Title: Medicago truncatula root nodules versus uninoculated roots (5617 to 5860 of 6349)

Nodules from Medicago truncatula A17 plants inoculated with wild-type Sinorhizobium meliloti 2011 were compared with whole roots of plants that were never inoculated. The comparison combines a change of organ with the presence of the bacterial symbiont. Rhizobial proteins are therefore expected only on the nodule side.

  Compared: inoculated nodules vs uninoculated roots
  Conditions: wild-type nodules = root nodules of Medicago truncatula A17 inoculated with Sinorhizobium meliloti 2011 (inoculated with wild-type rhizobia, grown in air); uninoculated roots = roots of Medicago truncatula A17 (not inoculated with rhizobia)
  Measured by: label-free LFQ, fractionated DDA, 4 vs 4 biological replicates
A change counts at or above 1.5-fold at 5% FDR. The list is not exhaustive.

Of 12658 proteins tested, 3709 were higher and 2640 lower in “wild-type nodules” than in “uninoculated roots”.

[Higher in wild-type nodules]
id	protein	fold_change	replicates_agreeing
11443301	Uncharacterized protein	1.6×	4/4
11423826	Calmodulin-binding protein	1.6×	4/4
11407573	Putative 23S rRNA (Guanosine(2251)-2-O)-methyltransferase	1.6×	4/4
A0A072VYA0	MAP kinase kinase kinase-like protein	1.6×	4/4
25483722	Late embryogenesis abundant hydroxyproline-rich glycoprotein	1.6×	4/4
11414076	Pentatricopeptide (PPR) repeat protein	1.6×	4/4
25485573	Nucleic acid-binding, OB-fold-like protein	1.6×	4/4
25483065	Ankyrin repeat 13C-B-like protein	1.6×	4/4
G7LIW7	Ethanolamine-phosphate cytidylyltransferase	1.6×	4/4
G7JGS6	Cytochrome C oxidase, subunit VIb family protein	1.6×	4/4
A0A072TIY3	ABC transporter family protein	1.6×	4/4
G7I3D6	Putative Rab-GTPase-TBC domain-containing protein	1.6×	4/4
11428338	U4/U6 small nuclear Prp3-like ribonucleoprotein	1.6×	4/4
A0A072V3P1	Outer envelope pore protein	1.6×	4/4
11406993	Putative Longin-like domain-containing protein	1.6×	4/4
11444403	Electron transporter, putative	1.6×	4/4
11409612	Putative ribosomal protein S4/S9	1.6×	4/4
G7IXL2	AT hook motif protein	1.6×	4/4
G7J6C5	LNS2 (Lipin/Ned1/Smp2) protein	1.6×	4/4
25494113	Importin subunit alpha	1.6×	4/4
25500268	40S ribosomal protein S8	1.6×	4/4
11425035	Ubiquitin-associated/TS-N domain protein, putative	1.6×	4/4
G7J0Q8	Cinnamoyl-CoA reductase-like protein	1.6×	4/4
11434056	DNA-binding protein, putative	1.6×	4/4
MTR_8g033430	Uncharacterized protein	1.6×	4/4
11439881	Receptor-like Serine/Threonine-kinase plant	1.6×	4/4
25484131	ADP-ribosylation factor GTPase-activating protein AGD10	1.6×	4/4
25491384	Nucleoporin 50 Ran-binding domain protein, putative	1.6×	4/4
A0A072V1D3	COP1-interacting-like protein, putative	1.6×	4/4
A0A072V1M1	Alpha/beta fold hydrolase	1.6×	4/4
G7JYP8	Putative DNA helicase	1.6×	4/4
25485480	Putative alpha,alpha-trehalose-phosphate synthase (UDP-forming), Trehalose-phosphatase	1.6×	4/4
11433435	60S ribosomal L28-like protein	1.6×	4/4
Q2HUH7	Putative nucleotide-binding alpha-beta plait domain-containing protein	1.6×	4/4
MTR_2g096370	ATP synthase 6 kDa subunit	1.6×	4/4
MTR_6g033340	Duplicated homeodomain protein, putative	1.6×	4/4
G7IUA4	CCR4-NOT transcription complex subunit 2	1.6×	4/4
11407163	Uncharacterized protein	1.6×	4/4
11439119	S-adenosylmethionine-dependent methyltransferase, putative	1.6×	4/4
A0A072U585	S-acyltransferase	1.6×	2/2
MTR_3g100180	Myb-like DNA-binding domain protein	1.6×	4/4
G7INW5	Ribosome biogenesis regulatory protein	1.6×	4/4
11431444	Transmembrane protein, putative	1.6×	4/4
25495138	Putative ribosomal protein S11	1.6×	4/4
11414786	Histone-lysine N-methyltransferase	1.6×	4/4
25484951	Elongation factor 1-alpha	1.6×	4/4
11426814	Cytochrome C oxidase, subunit VIb family protein	1.6×	4/4
11417142	Protein RER1	1.6×	4/4
11430679	Kinesin-like protein	1.6×	4/4
A0A072U6L1	Translation initiation factor eIF-2B delta subunit	1.6×	4/4
25499261	Pre-mRNA-splicing factor SLU7-like protein	1.6×	4/4
25493803	Plasma membrane ATPase	1.6×	4/4
A0A072ULD6	Putative nucleotide-binding alpha-beta plait domain, thiamine diphosphate-binding protein	1.6×	4/4
25484858	Putative transcription factor WD40-like family	1.6×	4/4
G7J356	Growth regulator-like protein	1.6×	4/4
MTR_1g013680	GTP-binding elongation factor Tu family protein	1.6×	4/4
11428730	Flap endonuclease GEN-like protein	1.6×	4/4
25485902	Nitric oxide synthase interacting protein	1.6×	4/4
A0A072TWT0	Histone-lysine N-methyltransferase ATX2-like protein	1.6×	4/4
25499715	Heat shock protein-binding protein	1.6×	4/4
A0A072V205	Double-stranded RNA-binding motif protein	1.6×	4/4
A0A072UVN0	Dentin sialophosphoprotein-like protein, putative	1.6×	4/4
A0A072TH37	Glycoside hydrolase family 1 protein	1.6×	4/4
11441953	40S ribosomal protein S20-2	1.6×	4/4
25495288	Aldose 1-epimerase	1.6×	4/4
11430085	Kinesin-like protein	1.6×	4/4
25486680	F-box/RNI/FBD-like domain protein	1.6×	4/4
11406496	Small nuclear ribonucleoprotein E	1.6×	4/4
25493835	Putative ribonuclease H-like domain-containing protein	1.6×	4/4
A0A072VMB7	Bet1-like SNARE protein 1-1	1.6×	4/4
25482359	Cyclic nucleotide-gated ion channel-like protein	1.6×	4/4
11441256	DUF616 family protein	1.6×	4/4
11437846	Protoporphyrinogen oxidase	1.6×	4/4
G7IEI1	Putative SAP30-binding protein	1.6×	4/4
A0A072VQB8	Inositol-tetrakisphosphate 1-kinase	1.6×	4/4
11410499	rRNA adenine N(6)-methyltransferase	1.6×	4/4
MTR_8g099320	Putative amino acid transporter, transmembrane domain-containing protein	1.6×	3/3
11428987	Protein F1K23.6-, putative	1.6×	4/4
G7K8M5	Aspartate carbamoyltransferase 1	1.6×	4/4
A0A072VJT0	PPR containing plant-like protein	1.6×	3/3
G7JYR0	Prolyl 4-hydroxylase alpha-like protein	1.6×	4/4
11422202	Putative transcription factor MYB/SANT family	1.6×	4/4
A0A072TWR4	Putative KH domain containing protein	1.6×	4/4
MTR_2g084410	Putative Jas TPL-binding domain-containing protein	1.6×	4/4
25494096	Pumilio-like protein	1.6×	4/4
G7JZB3	Putative transcription factor bHLH family	1.6×	4/4
11423993	DUF1499 family protein	1.6×	4/4
11407456	NOP56-like pre RNA processing ribonucleoprotein	1.6×	4/4
11427313	ER membrane protein complex subunit-like protein	1.6×	4/4
11427228	Endonuclease or glycosyl hydrolase, putative	1.6×	4/4
11407282	ATP-dependent zinc metalloprotease FTSH protein	1.6×	4/4
G7K2U7	C-4 methylsterol oxidase	1.6×	4/4
G7J765	Bifunctional dihydrofolate reductase-thymidylate synthase	1.6×	4/4
11429352	Transmembrane 9 superfamily member	1.6×	4/4
25492801	Dirigent protein	1.6×	4/4
11408899	Double-stranded RNA-binding motif protein	1.6×	4/4
MTR_1g114490	ATP-dependent RNA helicase DHX8	1.6×	4/4
25481915	Embryo defective 2410 protein	1.6×	4/4
11441312	LA-related protein 6 LA RNA-binding domain protein, putative	1.6×	4/4
MTR_4g068710	Import receptor subunit TOM6-like protein	1.6×	4/4
11431912	dCTP pyrophosphatase 1	1.6×	4/4
11424670	Putative transcription factor WRKY family	1.6×	4/4
11416403	Cyclin T1	1.6×	4/4
11419447	Putative transcription factor WRKY family	1.6×	4/4
A0A072VW14	IQ calmodulin-binding motif protein	1.6×	4/4
MTR_1g035130	Putative transcription factor C3H family	1.6×	4/4
25484514	Histone deacetylation protein Rxt3	1.6×	4/4
11422719	Heat shock protein DnaJ with TPR protein	1.6×	4/4
11437593	Peptidyl-tRNA hydrolase II (PTH2) family protein	1.6×	4/4
G7KFH1	CMP-sialic acid transporter, putative	1.6×	4/4
RIP1	Peroxidase RIP1	1.6×	4/4
G7K9S9	Plant/T7N9-9 protein	1.6×	4/4
11423674	60S ribosomal L6-like protein	1.6×	4/4
G7IP34	60S ribosomal protein L38A	1.6×	3/3
25484339	Signal recognition particle 9 kDa protein	1.6×	4/4
25484216	60S ribosomal L23-like protein	1.6×	4/4
11442702	Nucleolar protein,Nop52 protein	1.6×	4/4
G7J6H5	ARID/bright DNA-binding domain protein	1.6×	4/4
11415201	PRA1 family protein	1.6×	4/4
25489880	ENTH/VHS/GAT family protein	1.6×	4/4
11429707	Putative transcription factor & chromatin remodeling &Metalloenzymes JmjC family	1.6×	4/4
25502535	Hexosyltransferase	1.6×	4/4

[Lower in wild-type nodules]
id	protein_name	fold_change	replicates_agreeing
G7L7X6	Serine/threonine-protein phosphatase	1.7×	4/4
11421531	Adenine nucleotide alpha hydrolase superfamily protein	1.7×	4/4
A0A072URQ3	MAP kinase kinase	1.7×	4/4
11442185	Pyruvate dehydrogenase E1 component subunit beta	1.7×	4/4
MTR_2g067660	Succinate-semialdehyde dehydrogenase	1.7×	4/4
G7J2N4	Protein prenylyltransferase superfamily protein	1.7×	4/4
11434053	Putative tripeptidyl-peptidase II	1.7×	4/4
MTR_4g050400	Leguminosin group578 secreted peptide	1.7×	4/4
A0A072V1T0	DUF668 family protein	1.7×	4/4
25493582	Sucrose nonfermenting 1(SNF1)-related kinase	1.7×	4/4
11439883	Cytochrome P450 family protein	1.7×	4/4
25491229	F-box/kelch-repeat plant protein	1.7×	4/4
11414471	Reticulon-like protein	1.7×	4/4
25498181	Enoyl-acyl-carrier reductase	1.7×	4/4
MTR_0274s0020	Putative dTMP kinase	1.7×	4/4
25495874	Putative exodeoxyribonuclease I	1.7×	4/4
11441777	DUF761 domain protein	1.7×	4/4
25496896	Late embryogenesis abundant protein	1.7×	4/4
11431767	Glucose-6-phosphate 1-epimerase	1.7×	4/4
A0A072TNM1	3-methyl-2-oxobutanoate hydroxymethyltransferase	1.7×	4/4
11429034	Glycosyltransferase	1.7×	4/4
MTR_4g087520	O-acetylserine (Thiol) lyase	1.7×	4/4
11441090	Cysteine synthase	1.7×	4/4
A0A072UZJ4	Purple acid phosphatase	1.7×	4/4
11406940	Putative transaldolase	1.7×	4/4
MTR_0126s0080	BZIP family transcription factor	1.7×	4/4
25495295	ABC transporter B family protein	1.7×	4/4
MTR_3g111870	Cytosolic purine 5-nucleotidase	1.7×	4/4
11428500	Formyltetrahydrofolate deformylase	1.7×	4/4
G7IHS1	Histidine methyltransferase-like protein	1.7×	4/4
25481899	Glucan endo-1,3-beta-glucosidase-like protein	1.7×	4/4
G7KDJ3	Succinate dehydrogenase [ubiquinone] flavoprotein subunit, mitochondrial	1.7×	4/4
11422155	Zinc-binding alcohol dehydrogenase family protein	1.7×	4/4
25483609	Putative Zein-binding domain-containing protein	1.7×	3/3
G7I7R8	Vacuolar protein sorting-associated protein 35	1.7×	4/4
11430239	Putative nucleotide-binding alpha-beta plait domain-containing protein	1.7×	4/4
MTR_8g009110	1-aminocyclopropane-1-carboxylate oxidase-like protein	1.7×	4/4
G7I8P9	Putative translationally controlled tumor protein	1.7×	4/4
11431752	Epoxide hydrolase	1.7×	4/4
25494804	Phosphate-responsive 1 family protein	1.7×	3/3
A0A072TMB7	EF hand calcium-binding family protein	1.7×	4/4
G7JDC6	Disease resistance protein (TIR-NBS-LRR class)	1.7×	4/4
25488127	Multidrug resistance protein ABC transporter family protein	1.7×	4/4
MTR_1g105650	Cysteine-rich receptor-kinase-like protein	1.7×	4/4
A0A072U369	Lysosomal pro-X carboxypeptidase-like protein	1.7×	4/4
25496525	NAD(P)-binding rossmann-fold protein	1.7×	4/4
MTR_1g030265	GDSL-like lipase/acylhydrolase	1.7×	4/4
11444596	CXE carboxylesterase	1.7×	4/4
25488952	Perchloric acid soluble translation inhibitor-like protein	1.7×	4/4
11431381	Glycosyltransferase	1.7×	4/4
25485511	Ubiquitin receptor RAD23	1.7×	4/4
MTR_8g059615	LRR receptor-like kinase	1.7×	4/4
25495847	Cobalamin-independent methionine synthase	1.7×	4/4
A0A072VRX6	Metallo-beta-lactamase superfamily protein	1.7×	4/4
A0A072UM23	Scavenger mRNA decapping enzyme carboxy-term-binding protein	1.7×	4/4
11409509	Peroxidase	1.7×	4/4
11442219	Uncharacterized protein	1.7×	4/4
11433274	Guanine nucleotide-binding protein subunit gamma 2	1.7×	4/4
DELLA2	DELLA protein 2	1.7×	3/3
MTR_2g022600	NAD(P)-binding rossmann-fold protein	1.7×	4/4
25493196	Epoxide hydrolase	1.7×	4/4
MTR_7g079490	Alpha-1,4-glucan-protein synthase (UDP-forming)	1.7×	4/4
A2Q3R8	Putative GOSR2/Membrin/Bos1	1.7×	4/4
11443640	Disease resistance protein (CC-NBS-LRR class) family protein	1.7×	4/4
25493188	Clathrin light chain	1.7×	4/4
Q6XQM5	Nicotinate phosphoribosyltransferase	1.7×	4/4
11412528	Putative oxidoreductase	1.7×	4/4
11429162	EF hand calcium-binding family protein	1.7×	4/4
11408117	Putative transcription factor WD40-like family	1.7×	4/4
25485391	Glycosyltransferase	1.7×	4/4
G7KIC8	Putative inositol-polyphosphate 5-phosphatase	1.7×	2/2
11411229	Class I glutamine amidotransferase superfamily protein	1.7×	4/4
11437559	MACPF domain protein	1.7×	4/4
11428353	Translation initiation factor IF-2	1.7×	3/3
11405719	Peroxidase	1.7×	4/4
G7L5N4	Cysteine synthase	1.7×	4/4
11426954	Plasma-membrane choline transporter family protein	1.7×	2/2
11416702	Transmembrane-like protein	1.7×	4/4
11435988	RING-type E3 ubiquitin transferase	1.7×	4/4
A0A072VPX2	Methylthioribose kinase	1.7×	4/4
25492263	Putative Longin-like domain-containing protein	1.7×	4/4
25489047	LBP/BPI/CETP family, carboxy-terminal domain protein	1.7×	4/4
11429971	Putative major facilitator superfamily domain-containing protein	1.7×	4/4
25493641	3,5-epimerase/4-reductase	1.7×	4/4
A0A072TXD7	GDSL-like lipase/acylhydrolase	1.7×	4/4
A0A072TSG6	5-formyltetrahydrofolate cyclo-ligase	1.7×	4/4
11423397	Membrane-anchored ubiquitin-fold protein	1.7×	4/4
25484670	Sodium/hydrogen exchanger	1.6×	4/4
11436733	Plant synaptotagmin	1.6×	4/4
G7IGB8	Calcium-transporting ATPase	1.6×	4/4
25482251	ENTH/VHS/GAT family protein	1.6×	4/4
11434980	Calcium-binding EF hand protein	1.6×	4/4
11415837	Phosphoinositide phospholipase C	1.6×	4/4
G7IZP1	Long-chain acyl-CoA synthetase	1.6×	4/4
G7LIR3	Alpha/beta-hydrolase superfamily protein	1.6×	4/4
11406165	Heat shock transcription factor A4A	1.6×	4/4
MTR_2g083420	UDP-glucosyltransferase family protein	1.6×	4/4
11410231	Serine/threonine-protein phosphatase	1.6×	4/4
11410948	Glycosyltransferase	1.6×	4/4
25490097	Aspartate aminotransferase	1.6×	4/4
11423138	Glycolipid transfer protein (GLTP) family protein	1.6×	4/4
11431162	Cyclin-dependent kinase C	1.6×	3/3
25493484	tRNA-dihydrouridine synthase	1.6×	4/4
25488513	Glycosyltransferase	1.6×	4/4
25502236	Glutamine-dependent NAD(+) synthetase	1.6×	4/4
MTR_4g109270	F-box protein interaction domain protein	1.6×	3/3
MTR_5g095820	Aicarft/IMPCHase bienzyme family protein	1.6×	4/4
11417962	Sucrose nonfermenting 1(SNF1)-related kinase	1.6×	4/4
11426648	GCN5-like protein 1 (GCN5L1) protein	1.6×	4/4
25489807	Receptor-like kinase	1.6×	4/4
25500066	Plastocyanin-like domain protein	1.6×	4/4
rpoC2	RNA polymerase beta subunit	1.6×	4/4
11445527	Phosphoinositide phosphatase SAC4	1.6×	4/4
25498586	Aldo/keto reductase family oxidoreductase	1.6×	4/4
MTR_0002s0890	Phosphoenolpyruvate carboxylase	1.6×	4/4
11434910	Branched-chain-amino-acid aminotransferase	1.6×	4/4
11440741	Chalcone-flavonone isomerase family protein	1.6×	4/4
ccd1	Carotenoid 9,10(9,10)-cleavage dioxygenase 1	1.6×	4/4
11427245	LURP-one-like protein	1.6×	4/4
11418914	Lipoxygenase	1.6×	4/4
11442178	Galactokinase	1.6×	4/4
25497623	6-phosphogluconate dehydrogenase, decarboxylating	1.6×	4/4